**DG 18:1_22:1**

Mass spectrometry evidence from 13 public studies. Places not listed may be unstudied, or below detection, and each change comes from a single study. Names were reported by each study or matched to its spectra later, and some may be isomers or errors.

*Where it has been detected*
* liver (Mus musculus): 4 studies
* MIA PaCa-2 cells (Homo sapiens): 2 studies
* basal ganglia (Mus musculus): 2 studies
* cerebellum (Mus musculus): 2 studies
* hippocampus (Mus musculus): 2 studies
* hypothalamus (Mus musculus): 2 studies
* medulla (Mus musculus): 2 studies
* midbrain (Mus musculus): 2 studies
* pons (Mus musculus): 2 studies
* thalamus (Mus musculus): 2 studies
* liver tumor (Mus musculus): 2 studies
* Abram cells (Canis lupus familiaris): 1 study
* Angus cells (Canis lupus familiaris): 1 study
* Bliley cells (Canis lupus familiaris): 1 study
* C2 cells (Canis lupus familiaris): 1 study
* CML10C2 cells (Canis lupus familiaris): 1 study
* CML6M cells (Canis lupus familiaris): 1 study
* CMT12 cells (Canis lupus familiaris): 1 study
* CMT27 cells (Canis lupus familiaris): 1 study
* CTAC cells (Canis lupus familiaris): 1 study
* Cindy-HSA cells (Canis lupus familiaris): 1 study
* D17 cells (Canis lupus familiaris): 1 study
* DH82 cells (Canis lupus familiaris): 1 study
* Den-HSA cells (Canis lupus familiaris): 1 study
* Gracie cells (Canis lupus familiaris): 1 study
* HMPOS cells (Canis lupus familiaris): 1 study
* Jones cells (Canis lupus familiaris): 1 study
* McKinley cells (Canis lupus familiaris): 1 study
* Moresco cells (Canis lupus familiaris): 1 study
* Nike cells (Canis lupus familiaris): 1 study
* OS24 cells (Canis lupus familiaris): 1 study
* OSA8 cells (Canis lupus familiaris): 1 study
* PARKS cells (Canis lupus familiaris): 1 study
* SB cells (Canis lupus familiaris): 1 study
* STSA-1 cells (Canis lupus familiaris): 1 study
* Tyler1 cells (Canis lupus familiaris): 1 study
* Tyler2 cells (Canis lupus familiaris): 1 study
* Yamane cells (Canis lupus familiaris): 1 study
* subcutaneous adipose tissue (Homo sapiens): 1 study
* visceral adipose tissue (Homo sapiens): 1 study
* superior frontal white matter (Homo sapiens): 1 study
* superior parietal grey matter (Homo sapiens): 1 study
* superior parietal white matter (Homo sapiens): 1 study
* PANC-1 cells (Homo sapiens): 1 study
* adrenal gland (Mus musculus): 1 study
* brain (Mus musculus): 1 study
* brown adipose tissue (Mus musculus): 1 study
* kidney (Mus musculus): 1 study
* cerebral cortex (Mus musculus): 1 study
* olfactory bulb (Mus musculus): 1 study
* CD8+ T cells (Mus musculus): 1 study

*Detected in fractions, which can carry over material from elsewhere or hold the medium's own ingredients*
* SH-SY5Y cells, endolysosomes (Homo sapiens): 1 study

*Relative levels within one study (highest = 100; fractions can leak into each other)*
* Mus musculus: medulla 100, pons 91, cerebellum 84, thalamus 68, down to olfactory bulb 11

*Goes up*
* hepatocyte-specific Fitm2 knockout vs floxed control [liver of chow-fed mice]: 1.5× (n=5)

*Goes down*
* phosphoethanolamine (1 day) vs control medium [activated OT-I CD8+ T cells from mice expanded in culture]: 2.9× (n=5)
* phosphoethanolamine (3 days) vs control medium [activated OT-I CD8+ T cells from mice expanded in culture]: 3.2× (n=5)
* phosphoethanolamine (5 days) vs control medium [activated OT-I CD8+ T cells from mice expanded in culture]: 2.7× (n=5)
* obese vs lean, subcutaneous depot [subcutaneous white adipose tissue pools from humans]: 5.2× (n=3)
* obese vs lean, visceral depot [visceral white adipose tissue pools from humans]: 3.3× (n=3)

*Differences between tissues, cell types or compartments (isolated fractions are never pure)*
* cerebellum vs cerebral cortex [brain regions of 92-week-old wild-type C57BL/6N mice]: 2.5× higher (n=16)